PAPS1, Nuclear poly(A) polymerase 1, Arabidopsis thaliana

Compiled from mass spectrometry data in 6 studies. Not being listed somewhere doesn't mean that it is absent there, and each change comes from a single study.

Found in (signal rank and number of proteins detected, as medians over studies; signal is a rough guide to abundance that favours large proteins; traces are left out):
- seedling [rank 4000 of 6000 (2 studies, 4000 to 4100)]
- root [rank 4300 of 6400 (2 studies, 3300 to 5300)]

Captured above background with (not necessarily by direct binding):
- GBPL3-TurboID-3HA pull-down vs wild-type control pull-down — streptavidin pull-downs from biotin-treated 7-day-old Arabidopsis thaliana seedlings — quantified only in GBPL3 bait (n=2)
- ACINUSΔRSB-TurboID vs TurboID-YFP control — streptavidin pull-downs from 10-day-old Arabidopsis thaliana seedlings — 2.4x (n=3)
- PININ-TurboID vs TurboID-YFP control — streptavidin pull-downs from 10-day-old Arabidopsis thaliana seedlings — quantified only in PININ-TurboID (n=3)